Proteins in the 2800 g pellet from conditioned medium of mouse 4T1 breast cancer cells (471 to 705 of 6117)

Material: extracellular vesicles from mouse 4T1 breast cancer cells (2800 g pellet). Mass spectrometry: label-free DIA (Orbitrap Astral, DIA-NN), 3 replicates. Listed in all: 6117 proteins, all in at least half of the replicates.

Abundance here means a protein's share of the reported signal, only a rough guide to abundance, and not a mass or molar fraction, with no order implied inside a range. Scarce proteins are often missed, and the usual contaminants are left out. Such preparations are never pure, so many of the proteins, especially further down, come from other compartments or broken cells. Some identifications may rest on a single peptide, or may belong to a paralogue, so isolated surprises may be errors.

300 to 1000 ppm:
Abcb7 Iron-sulfur clusters transporter ABCB7, mitochondrial
Acot9 Acyl-coenzyme A thioesterase 9, mitochondrial
Adpgk ADP-dependent glucokinase
Adss2 Adenylosuccinate synthetase isozyme 2
Ahcy Adenosylhomocysteinase
Ak2 Adenylate kinase 2, mitochondrial
Alg5 Dolichyl-phosphate beta-glucosyltransferase
Ap2b1 AP-2 complex subunit beta
Ap2m1 AP-2 complex subunit mu
Ap2s1 AP-2 complex subunit sigma
Arf6 ADP-ribosylation factor 6
Arpc2 Actin-related protein 2/3 complex subunit 2
Arpc5 Actin-related protein 2/3 complex subunit 5
Asah1 Acid ceramidase
Asph Aspartyl/asparaginyl beta-hydroxylase
Atic Bifunctional purine biosynthesis protein ATIC
Atp5mg ATP synthase F(0) complex subunit g, mitochondrial
Atp6v0a1 V-type proton ATPase 116 kDa subunit a 1
Blmh Bleomycin hydrolase
Bst1 ADP-ribosyl cyclase/cyclic ADP-ribose hydrolase 2
Calu Calumenin
Cand1 Cullin-associated NEDD8-dissociated protein 1
Capza2 F-actin-capping protein subunit alpha-2
Capzb F-actin-capping protein subunit beta
Cat Catalase
Ccdc47 PAT complex subunit CCDC47
Cd151 CD151 antigen
Chp1 Calcineurin B homologous protein 1
Copa Coatomer subunit alpha
Copz1 Coatomer subunit zeta-1
Crebrf CREB3 regulatory factor
Csad Cysteine sulfinic acid decarboxylase
Ctnna1 Catenin alpha-1
Ctsd Cathepsin D
Cxadr Coxsackievirus and adenovirus receptor homolog
Cyp20a1 Cytochrome P450 20A1
Dhrs7b Dehydrogenase/reductase SDR family member 7B
Dlat Dihydrolipoyllysine-residue acetyltransferase component of pyruvate dehydrogenase complex, mitochondrial
Dpysl2 Dihydropyrimidinase-related protein 2
Dync1h1 Cytoplasmic dynein 1 heavy chain 1
Echs1 Enoyl-CoA hydratase, mitochondrial
Erp29 Endoplasmic reticulum resident protein 29
Esd S-formylglutathione hydrolase
Ezr Ezrin
FAM120A Constitutive coactivator of PPAR-gamma-like protein 1
Fkbp2 Peptidyl-prolyl cis-trans isomerase FKBP2
Flnb Filamin-B
Fscn1 Fascin
G6pdx Glucose-6-phosphate 1-dehydrogenase X
Galnt1 Polypeptide N-acetylgalactosaminyltransferase 1
Galnt2 Polypeptide N-acetylgalactosaminyltransferase 2
Galnt3 Polypeptide N-acetylgalactosaminyltransferase 3
Hnrnpd Heterogeneous nuclear ribonucleoprotein D0
Hnrnpk Heterogeneous nuclear ribonucleoprotein K
Hpcal1 Hippocalcin-like protein 1
Htra1 Serine protease HTRA1
Idh1 Isocitrate dehydrogenase [NADP] cytoplasmic
Itgb6 Integrin beta-6
Kars1 Lysine--tRNA ligase
Kif23 Kinesin-like protein KIF23
Lamb1 Laminin subunit beta-1
Lbr Delta(14)-sterol reductase LBR
Letm1 Mitochondrial proton/calcium exchanger protein
Lmna Prelamin-A/C
Lrp1 Prolow-density lipoprotein receptor-related protein 1
Marcksl1 MARCKS-related protein
Mgat4b Alpha-1,3-mannosyl-glycoprotein 4-beta-N-acetylglucosaminyltransferase B
Mmp14 Matrix metalloproteinase-14
Mogs Mannosyl-oligosaccharide glucosidase
Mtarc2 Mitochondrial amidoxime reducing component 2
Myh10 Myosin-10
Ncln BOS complex subunit NCLN
Ndufa10 NADH dehydrogenase [ubiquinone] 1 alpha subcomplex subunit 10, mitochondrial
Ndufa12 NADH dehydrogenase [ubiquinone] 1 alpha subcomplex subunit 12
Ndufa3 NADH dehydrogenase [ubiquinone] 1 alpha subcomplex subunit 3
Ndufb3 NADH dehydrogenase [ubiquinone] 1 beta subcomplex subunit 3
Ndufb4 NADH dehydrogenase [ubiquinone] 1 beta subcomplex subunit 4
Ndufs5 NADH dehydrogenase [ubiquinone] iron-sulfur protein 5
Niban2 Protein Niban 2
Npc2 NPC intracellular cholesterol transporter 2
Nucb1 Nucleobindin-1
Nup93 Nuclear pore complex protein Nup93
Ogdh 2-oxoglutarate dehydrogenase complex component E1
P10404 MLV-related proviral Env polyprotein
P4ha1 Prolyl 4-hydroxylase subunit alpha-1
Paics Bifunctional phosphoribosylaminoimidazole carboxylase/phosphoribosylaminoimidazole succinocarboxamide synthetase
Pcbp2 Poly(rC)-binding protein 2
Pdia4 Protein disulfide-isomerase A4
Pgd 6-phosphogluconate dehydrogenase, decarboxylating
Pigs GPI-anchor transamidase component PIGS
Plgrkt Plasminogen receptor (KT)
Plscr1 Phospholipid scramblase 1
Plxnb2 Plexin-B2
Ppid Peptidyl-prolyl cis-trans isomerase D
Prdx5 Peroxiredoxin-5, mitochondrial
Prom2 Prominin-2
Psmb3 Proteasome subunit beta type-3
Psmd14 26S proteasome non-ATPase regulatory subunit 14
Ptgs2 Prostaglandin G/H synthase 2
Pura Transcriptional activator protein Pur-alpha
Pycr2 Pyrroline-5-carboxylate reductase 2
Rab18 Ras-related protein Rab-18
Rab1a Ras-related protein Rab-1A
Rab1b Ras-related protein Rab-1B
Rars1 Arginine--tRNA ligase, cytoplasmic
Rpl10 Large ribosomal subunit protein uL16
Rpl32 Large ribosomal subunit protein eL32
Rpl37a Large ribosomal subunit protein eL43
Rps27 Small ribosomal subunit protein eS27
Rras Ras-related protein R-Ras
Scamp4 Secretory carrier-associated membrane protein 4
Scarb1 Scavenger receptor class B member 1
Sccpdh Saccharopine dehydrogenase-like oxidoreductase
Sec63 Translocation protein SEC63 homolog
Set Protein SET
Sf3b3 Splicing factor 3B subunit 3
Sfn 14-3-3 protein sigma
Slc29a1 Equilibrative nucleoside transporter 1
Snrpb Small nuclear ribonucleoprotein-associated protein B
Snrpd2 Small nuclear ribonucleoprotein Sm D2
Spcs2 Signal peptidase complex subunit 2
Spcs3 Signal peptidase complex subunit 3
Sptbn1 Spectrin beta chain, non-erythrocytic 1
Ssr3 Translocon-associated protein subunit gamma
Tfam Transcription factor A, mitochondrial
Tkt Transketolase
Tm9sf4 Transmembrane 9 superfamily member 4
Tmco1 Calcium load-activated calcium channel
Tmem165 Putative divalent cation/proton antiporter TMEM165
Tmprss11e Transmembrane protease serine 11E
Uggt1 UDP-glucose:glycoprotein glucosyltransferase 1
Vcl Vinculin
Ywhab 14-3-3 protein beta/alpha
Ywhah 14-3-3 protein eta

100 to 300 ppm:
Aars1 Alanine--tRNA ligase, cytoplasmic
Abcb10 ATP-binding cassette sub-family B member 10, mitochondrial
Abcc1 Multidrug resistance-associated protein 1
Actr2 Actin-related protein 2
Adsl Adenylosuccinate lyase
Agps Alkyldihydroxyacetonephosphate synthase, peroxisomal
Aldh3b1 Aldehyde dehydrogenase family 3 member B1
Ano6 Anoctamin-6
Ap2a1 AP-2 complex subunit alpha-1
Aprt Adenine phosphoribosyltransferase
Arf4 ADP-ribosylation factor 4
Arpc1b Actin-related protein 2/3 complex subunit 1B
Atp5f1d ATP synthase F(1) complex subunit delta, mitochondrial
Bri3bp BRI3-binding protein
C3 Complement C3
Cap1 Adenylyl cyclase-associated protein 1
Cemip2 Cell surface hyaluronidase
Col18a1 Collagen alpha-1(XVIII) chain
Cox6b1 Cytochrome c oxidase subunit 6B1
Cystm1 Cysteine-rich and transmembrane domain-containing protein 1
Derl1 Derlin-1
Dhodh Dihydroorotate dehydrogenase (quinone), mitochondrial
Dnpep Aspartyl aminopeptidase
Dpm1 Dolichol-phosphate mannosyltransferase subunit 1
Entpd3 Ectonucleoside triphosphate diphosphohydrolase 3
Esyt1 Extended synaptotagmin-1
Fam3c Protein FAM3C
Farsa Phenylalanine--tRNA ligase alpha subunit
Fdps Farnesyl pyrophosphate synthase
Flna Filamin-A
FRRS1 Ferric-chelate reductase 1
Golga7 Golgin subfamily A member 7
Grpel1 GrpE protein homolog 1, mitochondrial
Gsn Gelsolin
Hmox2 Heme oxygenase 2
Hnrnpa2b1 Heterogeneous nuclear ribonucleoproteins A2/B1
Hnrnpu Heterogeneous nuclear ribonucleoprotein U
Hspa4 Heat shock 70 kDa protein 4
Iars1 Isoleucine--tRNA ligase, cytoplasmic
Iars2 Isoleucine--tRNA ligase, mitochondrial
Ifitm3 Interferon-induced transmembrane protein 3
Ivd Isovaleryl-CoA dehydrogenase, mitochondrial
Kpna3 Importin subunit alpha-4
Lcn2 Neutrophil gelatinase-associated lipocalin
Lnpk Endoplasmic reticulum junction formation protein lunapark
Lrrc8c Volume-regulated anion channel subunit LRRC8C
Man2a1 Alpha-mannosidase 2
Mtdh Protein LYRIC
Mtx1 Metaxin-1
Naxe NAD(P)H-hydrate epimerase
Ncl Nucleolin
Ndrg1 Protein NDRG1
Ndufb6 NADH dehydrogenase [ubiquinone] 1 beta subcomplex subunit 6
Ndufb7 NADH dehydrogenase [ubiquinone] 1 beta subcomplex subunit 7
Ndufv1 NADH dehydrogenase [ubiquinone] flavoprotein 1, mitochondrial
Nherf1 Na(+)/H(+) exchange regulatory cofactor NHE-RF1
Nipsnap1 Protein NipSnap homolog 1
Ociad1 OCIA domain-containing protein 1
Otub1 Ubiquitin thioesterase OTUB1
Pafah1b1 Platelet-activating factor acetylhydrolase IB subunit beta
Pdcd6ip Programmed cell death 6-interacting protein
Pdhb Pyruvate dehydrogenase E1 component subunit beta, mitochondrial
Ppa1 Inorganic pyrophosphatase
Ppp3ca Protein phosphatase 3 catalytic subunit alpha
Prdx4 Peroxiredoxin-4
Psma3 Proteasome subunit alpha type-3
Psmd13 26S proteasome non-ATPase regulatory subunit 13
Psmd7 26S proteasome non-ATPase regulatory subunit 7
Rer1 Protein RER1
Rpl24 Large ribosomal subunit protein eL24
Rpl28 Large ribosomal subunit protein eL28
Rpl35a Large ribosomal subunit protein eL33
Rpl39 Large ribosomal subunit protein eL39
Rps7 Small ribosomal subunit protein eS7
Sar1b Small COPII coat GTPase SAR1B
Sars1 Serine--tRNA ligase, cytoplasmic
Septin11 Septin-11
Slc44a2 Choline transporter-like protein 2
Snrpd3 Small nuclear ribonucleoprotein Sm D3
Sri Sorcin
Srsf3 Serine/arginine-rich splicing factor 3
Tars1 Threonine--tRNA ligase 1, cytoplasmic
Timm9 Mitochondrial import inner membrane translocase subunit Tim9
Tln1 Talin-1
Tmem54 Transmembrane protein 54
Tmem87a Transmembrane protein 87A
Tpp2 Tripeptidyl-peptidase 2
Trap1 Heat shock protein 75 kDa, mitochondrial
Trim16 Tripartite motif-containing protein 16
Tspan3 Tetraspanin-3
Txn Thioredoxin
Uba1 Ubiquitin-like modifier-activating enzyme 1
Vapa Vesicle-associated membrane protein-associated protein A
Vkorc1l1 Vitamin K epoxide reductase complex subunit 1-like protein 1
Vps26a Vacuolar protein sorting-associated protein 26A
Vsig10 V-set and immunoglobulin domain-containing protein 10
Wls Protein wntless homolog
Xpo1 Exportin-1
Ybx1 Y-box-binding protein 1
Zdhhc20 Palmitoyltransferase ZDHHC20
Zmpste24 CAAX prenyl protease 1 homolog